# SAOUHSC_01979, HTH cro/C1-type domain-containing protein in Staphylococcus aureus

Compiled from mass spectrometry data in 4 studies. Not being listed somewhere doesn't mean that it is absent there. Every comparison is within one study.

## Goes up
- monensin-resistant mutant 1 vs susceptible parent strain [Staphylococcus aureus USA300 JE2 strains grown in Mueller-Hinton broth]: 1.4× (n=2)
- monensin-resistant mutant 2 vs susceptible parent strain [Staphylococcus aureus USA300 JE2 strains grown in Mueller-Hinton broth]: 2.4× (n=2)
- monensin-resistant mutant 3 vs susceptible parent strain [Staphylococcus aureus USA300 JE2 strains grown in Mueller-Hinton broth]: 2.1× (n=2)
- monensin-resistant mutant 4 vs susceptible parent strain [Staphylococcus aureus USA300 JE2 strains grown in Mueller-Hinton broth]: 2× (n=2)

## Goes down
- A549 cell infection environment vs TSB medium [ciprofloxacin-resistant Staphylococcus aureus (strain NCTC 8325 background)]: 3.1× (n=3)
- A549 cell infection environment vs TSB medium [ciprofloxacin-sensitive Staphylococcus aureus (strain NCTC 8325 background)]: 1.8× (n=3)
- 3.13 µM I16 vs DMSO, exponential phase [Staphylococcus aureus NCTC 8325 cultures in exponential growth phase]: 1.6× (n=3)

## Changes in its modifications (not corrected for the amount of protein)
- T24 and/or T27 phosphorylation (Q2FX98): stp deletion vs wild type, both at pH 5.5 [Staphylococcus aureus NCTC 8325 cells]: 1.7× lower (n=4)
- T24 and/or T27 phosphorylation (Q2FX98): acidic pH 5.5 vs pH 7.4, wild type [Staphylococcus aureus NCTC 8325 cells]: 9× lower (n=4)